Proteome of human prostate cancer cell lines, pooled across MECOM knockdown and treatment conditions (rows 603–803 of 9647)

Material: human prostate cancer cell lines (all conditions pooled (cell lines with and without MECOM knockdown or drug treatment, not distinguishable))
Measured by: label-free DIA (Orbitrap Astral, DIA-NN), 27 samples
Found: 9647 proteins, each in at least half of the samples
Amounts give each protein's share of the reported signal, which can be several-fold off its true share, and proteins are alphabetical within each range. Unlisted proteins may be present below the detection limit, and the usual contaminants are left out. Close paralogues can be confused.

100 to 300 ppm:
ACADM (Medium-chain specific acyl-CoA dehydrogenase, mitochondrial)
ACOT7 (Cytosolic acyl coenzyme A thioester hydrolase)
ACTL6A (Actin-like protein 6A)
ACTN1 (Alpha-actinin-1)
ACTR1A (Alpha-centractin)
ADAR (Double-stranded RNA-specific adenosine deaminase)
ADH5 (Alcohol dehydrogenase class-3)
AIMP1 (Aminoacyl tRNA synthase complex-interacting multifunctional protein 1)
AKR1A1 (Aldo-keto reductase family 1 member A1)
ALCAM (CD166 antigen)
ALDH6A1 (Methylmalonate-semialdehyde/malonate-semialdehyde dehydrogenase [acylating], mitochondrial)
ALDOC (Fructose-bisphosphate aldolase C)
ANXA1 (Annexin A1)
ANXA7 (Annexin A7)
APEH (Acylamino-acid-releasing enzyme)
API5 (Apoptosis inhibitor 5)
ARF4 (ADP-ribosylation factor 4)
ARPC2 (Actin-related protein 2/3 complex subunit 2)
ARPC5 (Actin-related protein 2/3 complex subunit 5)
ATP5PB (ATP synthase peripheral stalk subunit b, mitochondrial)
ATP5PF (ATP synthase peripheral stalk subunit F6, mitochondrial)
ATP6V1A (V-type proton ATPase catalytic subunit A)
BCLAF1 (Bcl-2-associated transcription factor 1)
BLVRB (Flavin reductase (NADPH))
BOLA2 (BolA-like protein 2)
C11orf98 (Uncharacterized protein C11orf98)
CAD (Multifunctional protein CAD)
CAPZB (F-actin-capping protein subunit beta)
CBX1 (Chromobox protein homolog 1)
CDC42 (Cell division control protein 42 homolog)
CDH1 (Cadherin-1)
CDV3 (Protein CDV3 homolog)
CELF1 (CUGBP Elav-like family member 1)
CHMP2A (Charged multivesicular body protein 2a)
CIRBP (Cold-inducible RNA-binding protein)
CLNS1A (Methylosome subunit pICln)
CMPK1 (UMP-CMP kinase)
CNN3 (Calponin-3)
COMT (Catechol O-methyltransferase)
COPB2 (Coatomer subunit beta')
COPG1 (Coatomer subunit gamma-1)
COX6C (Cytochrome c oxidase subunit 6C)
CSNK2A1 (Casein kinase II subunit alpha)
CTAG1A (Cancer/testis antigen 1)
DDAH1 (N(G),N(G)-dimethylarginine dimethylaminohydrolase 1)
DDT (D-dopachrome decarboxylase)
DDX1 (ATP-dependent RNA helicase DDX1)
DDX6 (Probable ATP-dependent RNA helicase DDX6)
DENND2A (DENN domain-containing protein 2A)
DHCR7 (7-dehydrocholesterol reductase)
DNAJA3 (DnaJ homolog subfamily A member 3, mitochondrial)
DNM1L (Dynamin-1-like protein)
DNPH1 (5-hydroxymethyl-dUMP N-hydrolase)
DR1 (Protein Dr1)
DYNLRB1 (Dynein light chain roadblock-type 1)
EIF1AX (Eukaryotic translation initiation factor 1A, X-chromosomal)
EIF2S3 (Eukaryotic translation initiation factor 2 subunit 3)
EIF3C (Eukaryotic translation initiation factor 3 subunit C)
EIF3E (Eukaryotic translation initiation factor 3 subunit E)
EIF3F (Eukaryotic translation initiation factor 3 subunit F)
ENSA (Alpha-endosulfine)
ESYT1 (Extended synaptotagmin-1)
ETF1 (Eukaryotic peptide chain release factor subunit 1)
FAM162A (Protein FAM162A)
FARSB (Phenylalanine--tRNA ligase beta subunit)
FKBP1A (Peptidyl-prolyl cis-trans isomerase FKBP1A)
FKBP5 (Peptidyl-prolyl cis-trans isomerase FKBP5)
G3BP2 (Ras GTPase-activating protein-binding protein 2)
GAA (Lysosomal alpha-glucosidase)
GARS1 (Glycine--tRNA ligase)
GGCT (Gamma-glutamylcyclotransferase)
GGH (Gamma-glutamyl hydrolase)
GLOD4 (Glyoxalase domain-containing protein 4)
GLUD1 (Glutamate dehydrogenase 1, mitochondrial)
GNB2 (Guanine nucleotide-binding protein G(I)/G(S)/G(T) subunit beta-2)
GRPEL1 (GrpE protein homolog 1, mitochondrial)
GTF2I (General transcription factor II-I)
HARS1 (Histidine--tRNA ligase, cytoplasmic)
HDLBP (Vigilin)
HINT2 (Adenosine 5'-monophosphoramidase HINT2)
HMGN2 (Non-histone chromosomal protein HMG-17)
HNRNPUL2 (Heterogeneous nuclear ribonucleoprotein U-like protein 2)
HPRT1 (Hypoxanthine-guanine phosphoribosyltransferase)
HSPA2 (Heat shock-related 70 kDa protein 2)
HSPA4 (Heat shock 70 kDa protein 4)
IDH3A (Isocitrate dehydrogenase [NAD] subunit alpha, mitochondrial)
IMMT (MICOS complex subunit MIC60)
IQGAP1 (Ras GTPase-activating-like protein IQGAP1)
ITGB1 (Integrin beta-1)
LAP3 (Cytosol aminopeptidase)
LARP1 (La-related protein 1)
LASP1 (LIM and SH3 domain protein 1)
LBR (Delta(14)-sterol reductase LBR)
LETM1 (Mitochondrial proton/calcium exchanger protein)
LMNB2 (Lamin-B2)
LSM3 (U6 snRNA-associated Sm-like protein LSm3)
LYPLA1 (Acyl-protein thioesterase 1)
MAPK1 (Mitogen-activated protein kinase 1)
MAPRE1 (Microtubule-associated protein RP/EB family member 1)
MARCKSL1 (MARCKS-related protein)
MAT2A (S-adenosylmethionine synthase isoform type-2)
MCM2 (DNA replication licensing factor MCM2)
MCM3 (DNA replication licensing factor MCM3)
MCM4 (DNA replication licensing factor MCM4)
MCM5 (DNA replication licensing factor MCM5)
MCM7 (DNA replication licensing factor MCM7)
MRTO4 (mRNA turnover protein 4 homolog)
MTCH2 (Mitochondrial carrier homolog 2)
MYDGF (Myeloid-derived growth factor)
NAMPT (Nicotinamide phosphoribosyltransferase)
NDUFA13 (NADH dehydrogenase [ubiquinone] 1 alpha subcomplex subunit 13)
NDUFB11 (NADH dehydrogenase [ubiquinone] 1 beta subcomplex subunit 11, mitochondrial)
NDUFS3 (NADH dehydrogenase [ubiquinone] iron-sulfur protein 3, mitochondrial)
NDUFV2 (NADH dehydrogenase [ubiquinone] flavoprotein 2, mitochondrial)
NOLC1 (Nucleolar and coiled-body phosphoprotein 1)
NOP2 (28S rRNA (cytosine(4447)-C(5))-methyltransferase)
NPEPPS (Puromycin-sensitive aminopeptidase)
NPM3 (Nucleoplasmin-3)
NT5DC1 (5'-nucleotidase domain-containing protein 1)
NUDT5 (ADP-sugar pyrophosphatase)
OTUB1 (Ubiquitin thioesterase OTUB1)
OXSR1 (Serine/threonine-protein kinase OSR1)
PCNP (PEST proteolytic signal-containing nuclear protein)
PDAP1 (28 kDa heat- and acid-stable phosphoprotein)
PDCD6IP (Programmed cell death 6-interacting protein)
PDHB (Pyruvate dehydrogenase E1 component subunit beta, mitochondrial)
PDXK (Pyridoxal kinase)
PFN2 (Profilin-2)
PLEC (Plectin)
PPIF (Peptidyl-prolyl cis-trans isomerase F, mitochondrial)
PPP1CA (Serine/threonine-protein phosphatase PP1-alpha catalytic subunit)
PPP1R14B (Protein phosphatase 1 regulatory subunit 14B)
PRPS1 (Ribose-phosphate pyrophosphokinase 1)
PSMA2 (Proteasome subunit alpha type-2)
PSMA3 (Proteasome subunit alpha type-3)
PSMB5 (Proteasome subunit beta type-5)
PSMC4 (26S proteasome regulatory subunit 6B)
PSMD12 (26S proteasome non-ATPase regulatory subunit 12)
PSMD14 (26S proteasome non-ATPase regulatory subunit 14)
PSMD3 (26S proteasome non-ATPase regulatory subunit 3)
PSMD4 (26S proteasome non-ATPase regulatory subunit 4)
PSMD7 (26S proteasome non-ATPase regulatory subunit 7)
PSPC1 (Paraspeckle component 1)
PSPH (Phosphoserine phosphatase)
PYCR1 (Pyrroline-5-carboxylate reductase 1, mitochondrial)
RAB6A (Ras-related protein Rab-6A)
RALYL (RNA-binding Raly-like protein)
RARS1 (Arginine--tRNA ligase, cytoplasmic)
RBBP4 (Histone-binding protein RBBP4)
RBM14 (RNA-binding protein 14)
RBM39 (RNA-binding protein 39)
RDH11 (Retinol dehydrogenase 11)
RPA1 (Replication protein A 70 kDa DNA-binding subunit)
RPA2 (Replication protein A 32 kDa subunit)
RPA3 (Replication protein A 14 kDa subunit)
RPN2 (Dolichyl-diphosphooligosaccharide--protein glycosyltransferase subunit 2)
RTRAF (RNA transcription, translation and transport factor protein)
SAE1 (SUMO-activating enzyme subunit 1)
SAP18 (Histone deacetylase complex subunit SAP18)
SARS1 (Serine--tRNA ligase, cytoplasmic)
SF3A3 (Splicing factor 3A subunit 3)
SF3B1 (Splicing factor 3B subunit 1)
SKP1 (S-phase kinase-associated protein 1)
SLC25A1 (Tricarboxylate transport protein, mitochondrial)
SLC25A10 (Mitochondrial dicarboxylate carrier)
SLC25A4 (ADP/ATP translocase 1)
SMAP (Small acidic protein)
SMARCA5 (SWI/SNF-related matrix-associated actin-dependent regulator of chromatin subfamily A member 5)
SNRPA1 (U2 small nuclear ribonucleoprotein A')
SOD2 (Superoxide dismutase [Mn], mitochondrial)
SON (Protein SON)
SRM (Spermidine synthase)
SRRM2 (Serine/arginine repetitive matrix protein 2)
SSR3 (Translocon-associated protein subunit gamma)
STRAP (Serine-threonine kinase receptor-associated protein)
STT3A (Dolichyl-diphosphooligosaccharide--protein glycosyltransferase subunit STT3A)
STUB1 (E3 ubiquitin-protein ligase CHIP)
SUB1 (Activated RNA polymerase II transcriptional coactivator p15)
SUCLG1 (Succinate--CoA ligase [ADP/GDP-forming] subunit alpha, mitochondrial)
SUMO1 (Small ubiquitin-related modifier 1)
TARS1 (Threonine--tRNA ligase 1, cytoplasmic)
TFG (Protein TFG)
THRAP3 (Thyroid hormone receptor-associated protein 3)
TIA1 (Cytotoxic granule associated RNA binding protein TIA1)
TMA7 (Translation machinery-associated protein 7)
TOMM40 (Mitochondrial import receptor subunit TOM40 homolog)
TSFM (Elongation factor Ts, mitochondrial)
TUT4 (Terminal uridylyltransferase 4)
TXNDC5 (Thioredoxin domain-containing protein 5)
TXNRD1 (Thioredoxin reductase 1, cytoplasmic)
UBAP2L (Ubiquitin-associated protein 2-like)
UBE2M (NEDD8-conjugating enzyme Ubc12)
UBQLN1 (Ubiquilin-1)
UFL1 (E3 UFM1-protein ligase 1)
UNC45A (Protein unc-45 homolog A)
USP14 (Ubiquitin carboxyl-terminal hydrolase 14)
VAPA (Vesicle-associated membrane protein-associated protein A)
VAT1 (Synaptic vesicle membrane protein VAT-1 homolog)
VCL (Vinculin)
VPS35 (Vacuolar protein sorting-associated protein 35)
XRN2 (5'-3' exoribonuclease 2)